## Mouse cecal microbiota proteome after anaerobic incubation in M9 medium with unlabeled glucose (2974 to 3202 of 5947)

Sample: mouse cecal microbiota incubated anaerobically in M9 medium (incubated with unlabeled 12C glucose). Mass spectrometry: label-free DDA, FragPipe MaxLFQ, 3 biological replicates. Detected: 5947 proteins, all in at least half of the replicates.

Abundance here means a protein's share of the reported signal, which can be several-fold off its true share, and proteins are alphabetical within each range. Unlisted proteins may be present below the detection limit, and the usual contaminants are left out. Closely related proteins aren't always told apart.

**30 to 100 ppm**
id	name
Hmgcs2	Hydroxymethylglutaryl-CoA synthase, mitochondrial
MGYG000321708_01627	GTP-binding protein TypA/BipA
MGYG000321732_01891	Dihydroxy-acid dehydratase
MGYG000321732_03444	Chaperone protein DnaK
MGYG000321761_02653	O-acetylserine sulfhydrylase
MGYG000321831_00468	Acyl-CoA dehydrogenase, short-chain specific
MGYG000321912_01697	NADP-specific glutamate dehydrogenase
MGYG000321941_03056	30S ribosomal protein S17
MGYG000321998_00087	PTS system N-acetylglucosamine-specific EIICB component
MGYG000322053_02685	Elongation factor Tu
MGYG000322054_00093	50S ribosomal protein L16
MGYG000322098_01982	30S ribosomal protein S11
MGYG000322128_01215	Aldehyde-alcohol dehydrogenase
MGYG000322145_01454	Acyl-[acyl-carrier-protein]--UDP-N-acetylglucosamine O-acyltransferase
MGYG000322282_00515	Elongation factor Tu
MGYG000322306_01433	hypothetical protein
MGYG000322551_02127	Enolase
MGYG000322627_00800	30S ribosomal protein S5
MGYG000322678_00451	Argininosuccinate synthase
MGYG000322846_00612	5-dehydro-2-deoxygluconokinase
MGYG000322874_02142	Acetyl-CoA acetyltransferase
MGYG000322990_01994	hypothetical protein
MGYG000323128_02988	Acetyl-CoA acetyltransferase
MGYG000323155_02262	Ketol-acid reductoisomerase (NADP(+))
MGYG000323191_01482	hypothetical protein
MGYG000323517_00298	hypothetical protein
MGYG000323572_01698	
MGYG000323575_01663	Acyl-CoA dehydrogenase, short-chain specific
MGYG000323646_00645	hypothetical protein
MGYG000323668_02301	50S ribosomal protein L4
MGYG000323747_01259	hypothetical protein
MGYG000323860_01720	D-galactose-binding periplasmic protein
MGYG000324065_02242	Phosphoenolpyruvate carboxykinase (ATP)
MGYG000324193_00688	Apulose-4-phosphate transketolase subunit A
MGYG000324240_01449	hypothetical protein
MGYG000324389_00516	Aldehyde-alcohol dehydrogenase
MGYG000324474_01411	Multidrug resistance protein MdtA
MGYG000324875_01355	Argininosuccinate synthase
MGYG000324888_01286	Beta-xylosidase
MGYG000324979_00592	Caffeyl-CoA reductase-Etf complex subunit CarE
MGYG000325076_00842	GMP synthase [glutamine-hydrolyzing]
MGYG000325108_00238	Proline--tRNA ligase
MGYG000325200_02378	Acyl-CoA dehydrogenase, short-chain specific
MGYG000325310_00641	hypothetical protein
MGYG000325310_00702	Methylmalonyl-CoA carboxyltransferase 5S subunit
MGYG000325315_00176	30S ribosomal protein S7
MGYG000325322_00107	NAD-specific glutamate dehydrogenase
MGYG000325381_00357	Elongation factor Tu
MGYG000325405_00546	hypothetical protein
MGYG000325405_01013	Carbamoyl-phosphate synthase large chain
MGYG000325469_01733	ATP-dependent RNA helicase DeaD
MGYG000325481_01723	ATP-dependent 6-phosphofructokinase 1
MGYG000325485_00768	ATP synthase subunit beta
MGYG000325487_03120	30S ribosomal protein S10
MGYG000325567_01100	Glyceraldehyde-3-phosphate dehydrogenase
MGYG000325674_01718	Methionine--tRNA ligase
MGYG000325727_00996	Malonyl CoA-acyl carrier protein transacylase
MGYG000325747_00489	Cysteine desulfuration protein SufE
MGYG000325991_00565	Phosphate acetyltransferase
MGYG000326038_02867	Chaperone protein HtpG
MGYG000326148_00155	hypothetical protein
MGYG000326201_02659	Acetate kinase
MGYG000327170_01334	O-acetyl-L-homoserine sulfhydrylase
MGYG000327170_01848	Glutamine--tRNA ligase
MGYG000327204_00691	putative lipoprotein YiaD
MGYG000327231_00876	Putative lipoprotein YerB
MGYG000327334_00436	Oligosaccharides import ATP-binding protein MsmX
MGYG000327386_00916	hypothetical protein
MGYG000327386_02141	hypothetical protein
MGYG000327386_03073	Alcohol dehydrogenase
MGYG000327466_01509	hypothetical protein
MGYG000327750_01406	hypothetical protein
MGYG000328067_02468	hypothetical protein
MGYG000328121_00326	Inosine-5'-monophosphate dehydrogenase
MGYG000328171_01042	TonB-dependent receptor P26
MGYG000328175_00281	ATP synthase subunit beta, sodium ion specific
MGYG000328288_02412	hypothetical protein
MGYG000328540_02329	Phosphoribosylaminoimidazole-succinocarboxamide synthase
MGYG000328701_02205	Oxaloacetate decarboxylase alpha chain
MGYG000328728_00332	hypothetical protein
MGYG000328763_02492	Phenylacetate-coenzyme A ligase
MGYG000328957_00362	Urease subunit alpha
MGYG000329105_00470	Elongation factor Tu
MGYG000329106_00750	Uracil phosphoribosyltransferase
MGYG000329401_01844	Oxaloacetate decarboxylase alpha chain
MGYG000330416_00542	Glyceraldehyde-3-phosphate dehydrogenase A
MGYG000330445_01865	Glyceraldehyde-3-phosphate dehydrogenase
MGYG000330875_01687	hypothetical protein
MGYG000331011_00130	Fructose-bisphosphate aldolase
MGYG000331015_02658	Pyruvate, phosphate dikinase
MGYG000331152_01708	Septum site-determining protein MinD
MGYG000331201_02885	hypothetical protein
MGYG000331711_00450	ATP-dependent 6-phosphofructokinase 1
MGYG000332227_00764	Arginine biosynthesis bifunctional protein ArgJ
MGYG000333649_01139	S-adenosylmethionine synthase
MGYG000333733_01859	Dipeptidyl aminopeptidase 4
MGYG000334005_00930	30S ribosomal protein S8
MGYG000334128_00458	Pyrophosphate--fructose 6-phosphate 1-phosphotransferase
MGYG000334143_03388	hypothetical protein
MGYG000334182_00184	2-isopropylmalate synthase
MGYG000335386_01481	Chaperone protein DnaK
MGYG000336243_00270	50S ribosomal protein L1
MGYG000336701_00741	putative protein
MGYG000337138_01152	3-isopropylmalate dehydratase large subunit
MGYG000337324_02793	putative protein
MGYG000337339_01334	Formyl-CoA:oxalate CoA-transferase
MGYG000337406_00359	hypothetical protein
MGYG000337406_00990	Ferredoxin-dependent glutamate synthase 1
MGYG000337508_01405	hypothetical protein
MGYG000338677_00105	Ethylmalonyl-CoA/methylmalonyl-CoA epimerase
MGYG000339301_00954	Elongation factor Tu
MGYG000339675_00743	4-hydroxy-2-oxovalerate aldolase
MGYG000340018_00283	Thiol-disulfide oxidoreductase ResA
MGYG000340224_01137	L-arabinose isomerase
MGYG000340929_00955	hypothetical protein
MGYG000343033_00544	
MGYG000345500_02024	Macrolide export protein MacA
MGYG000345874_00648	Glucose-1-phosphate adenylyltransferase
MGYG000346251_00798	Propionyl-CoA carboxylase beta chain
MGYG000346396_01880	hypothetical protein
MGYG000346789_00512	Apulose-4-phosphate transketolase subunit A
MGYG000348111_01692	hypothetical protein
MGYG000348852_00829	Bacterial non-heme ferritin
MGYG000349439_01439	Iron-sulfur cluster assembly scaffold protein IscU
MGYG000349595_00559	3-methyl-2-oxobutanoate hydroxymethyltransferase
MGYG000349830_01093	Formate dehydrogenase, mitochondrial
MGYG000350310_01465	putative ATP-dependent transporter SufC
MGYG000352045_01925	Putative TrmH family tRNA/rRNA methyltransferase
MGYG000352084_00837	hypothetical protein
MGYG000352107_02482	Inosose dehydratase
MGYG000353824_02493	hypothetical protein
MGYG000355331_00833	Na(+)-translocating NADH-quinone reductase subunit C
MGYG000356169_00470	Elongation factor Tu
MGYG000356465_01770	hypothetical protein
MGYG000357979_00161	Fumarate reductase iron-sulfur subunit
MGYG000358934_02737	hypothetical protein
MGYG000362842_00197	Caffeyl-CoA reductase-Etf complex subunit CarD
MGYG000362887_00182	Long-chain-fatty-acid--CoA ligase FadD15
MGYG000362887_00610	2,3-bisphosphoglycerate-independent phosphoglycerate mutase
MGYG000363626_00622	Isocitrate dehydrogenase
MGYG000365140_01940	NAD-dependent protein deacylase
MGYG000365374_02341	Apulose-4-phosphate transketolase subunit B
MGYG000365637_00244	Fructosamine deglycase FrlB
MGYG000366732_02569	Phosphoenolpyruvate carboxykinase (ATP)
MGYG000368335_00997	hypothetical protein
MGYG000368459_00317	Elongation factor Ts
MGYG000368459_01817	50S ribosomal protein L2
MGYG000368514_01275	hypothetical protein
MGYG000368564_00330	Phosphoenolpyruvate carboxykinase (ATP)
MGYG000369150_01391	hypothetical protein
MGYG000369150_01468	2,3-dimethylmalate dehydratase large subunit
MGYG000370941_00337	N5-carboxyaminoimidazole ribonucleotide mutase
MGYG000371834_01432	Reverse rubrerythrin-1
MGYG000372663_00806	hypothetical protein
MGYG000372663_02417	hypothetical protein
MGYG000373483_01845	10 kDa chaperonin
MGYG000374319_01952	hypothetical protein
MGYG000375169_00563	Na(+)-translocating ferredoxin:NAD(+) oxidoreductase complex subunit B
MGYG000375221_02599	Propionyl-CoA carboxylase beta chain
MGYG000375553_00909	Outer membrane protein MIP
MGYG000375586_02009	hypothetical protein
MGYG000375786_02710	Elongation factor Tu
MGYG000375803_00439	Phosphoenolpyruvate carboxykinase (ATP)
MGYG000376951_01221	hypothetical protein
MGYG000377224_02949	50S ribosomal protein L13
MGYG000380121_02365	hypothetical protein
MGYG000380147_00837	putative ABC transporter ATP-binding protein YbiT
MGYG000381312_01682	ADP-ribosylarginine hydrolase Tri1
MGYG000381803_00349	Pyrrolidone-carboxylate peptidase
MGYG000383488_02796	hypothetical protein
MGYG000384383_00429	Acetyl-CoA acetyltransferase
MGYG000384447_00275	Glutamate synthase
MGYG000385589_02588	Pyruvate kinase
MGYG000385947_01752	4-hydroxy-tetrahydrodipicolinate reductase
MGYG000387077_00370	putative protein
MGYG000388400_00912	hypothetical protein
MGYG000388462_01926	AB hydrolase superfamily protein YvaM
MGYG000388535_00650	Protein GrpE
MGYG000388722_01510	hypothetical protein
MGYG000389868_02632	Oligosaccharides import ATP-binding protein MsmX
MGYG000390242_00961	LL-diaminopimelate aminotransferase
MGYG000391766_00668	hypothetical protein
MGYG000393627_02865	Meso-diaminopimelate D-dehydrogenase
MGYG000393743_00292	hypothetical protein
MGYG000395051_02463	50S ribosomal protein L14
MGYG000396356_01376	Cytosol non-specific dipeptidase
MGYG000399636_00728	hypothetical protein
MGYG000401272_00925	50S ribosomal protein L7/L12
MGYG000401693_02538	Chorismate synthase
MGYG000402739_00422	Na(+)-translocating ferredoxin:NAD(+) oxidoreductase complex subunit C
MGYG000402990_03153	Elongation factor G
MGYG000404153_00647	Acryloyl-CoA reductase electron transfer subunit gamma
MGYG000405774_01031	Phosphoribosylaminoimidazole-succinocarboxamide synthase
MGYG000405991_02246	hypothetical protein
MGYG000406002_01420	hypothetical protein
MGYG000407349_00694	Oligopeptide transport ATP-binding protein OppD
MGYG000407349_00849	hypothetical protein
MGYG000407609_01842	Putative metal chaperone YciC
MGYG000407876_00351	HTH-type transcriptional regulator PuuR
MGYG000407876_02009	
MGYG000409854_02519	Transcription termination factor Rho
MGYG000409930_01176	DNA-directed RNA polymerase subunit beta
MGYG000410097_00099	Elongation factor Tu-B
MGYG000410187_00837	Carbon monoxide dehydrogenase 1
MGYG000410407_02052	hypothetical protein
MGYG000410430_00739	Galactose/methyl galactoside import ATP-binding protein MglA
MGYG000410431_00036	hypothetical protein
MGYG000410611_01133	hypothetical protein
MGYG000411679_02521	Cell division protein FtsA
MGYG000411834_00995	Chaperone protein DnaK
MGYG000411896_00995	hypothetical protein
MGYG000412028_01586	Neopullulanase
MGYG000414488_01058	50S ribosomal protein L24
MGYG000417532_00248	50S ribosomal protein L2
MGYG000417533_01365	3-hydroxybutyryl-CoA dehydrogenase
MGYG000420022_00784	30S ribosomal protein S8
MGYG000420026_01103	Translation initiation factor IF-1
MGYG000422596_01429	ATP synthase subunit alpha
MGYG000423922_02516	10 kDa chaperonin 1
MGYG000425378_02135	Glucokinase
MGYG000426491_01848	Protein RecA
MGYG000427170_00142	Outer membrane protein 40
MGYG000427574_00269	Fructose-bisphosphate aldolase
MGYG000429683_01364	Ribonuclease R
MGYG000430084_00388	UDP-N-acetylmuramoyl-tripeptide--D-alanyl-D-alanine ligase
MGYG000430550_02739	Iron-sulfur cluster assembly scaffold protein IscU
MGYG000430827_00846	Stage 0 sporulation protein J
MGYG000431068_02028	hypothetical protein
MGYG000432645_02393	Glutamate synthase